# HmgZ High mobility group protein Z in Drosophila melanogaster

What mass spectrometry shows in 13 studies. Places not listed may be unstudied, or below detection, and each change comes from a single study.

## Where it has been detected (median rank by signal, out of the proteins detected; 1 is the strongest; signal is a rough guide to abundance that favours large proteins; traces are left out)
- head | no. 840 of 4600 (4 studies, 260 to 1600)
- larva | no. 890 of 5000 (1 study)
- S2R+ cells | no. 1300 of 4200 (1 study)
- S2 cells | no. 750 of 1400 (1 study)
- S2 cells (Drosophila melanogaster with Cricket paralysis virus) | no. 770 of 1400 (1 study)
- prepupa | no. 1800 of 6900 (1 study)
- testis | no. 2100 of 5700 (1 study)
- midgut | no. 1400 of 2400 (1 study)

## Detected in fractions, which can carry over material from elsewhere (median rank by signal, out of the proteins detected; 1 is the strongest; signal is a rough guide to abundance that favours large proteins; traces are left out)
- L2-4 cells, final pellet | no. 180 of 3300 (1 study)
- L2-4 cells, chromatin | no. 400 of 3400 (1 study)
- L2-4 cells, soluble nuclear extract | no. 550 of 3800 (1 study)
- L2-4 cells, cytoplasm | no. 600 of 3300 (1 study)
- L2-4 cells, membranes | no. 910 of 3900 (1 study)

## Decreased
- dissected guts of adult female Drosophila melanogaster; P. entomophila infection (16 h) vs uninfected: 2.4x (n=5)
- Drosophila S2R+ cells; Fl(2)d knockdown vs lacZ control knockdown: 4.3x (n=4)

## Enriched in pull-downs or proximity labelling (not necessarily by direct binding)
- nucleic acid affinity pull-downs from lysates of Drosophila melanogaster S2 cells; double-stranded ISD vs single-stranded ISD DNA: 3.9x (n=3)

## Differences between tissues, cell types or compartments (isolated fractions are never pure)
- Drosophila melanogaster; jump muscle vs flight muscle: 2.6x higher (n=2)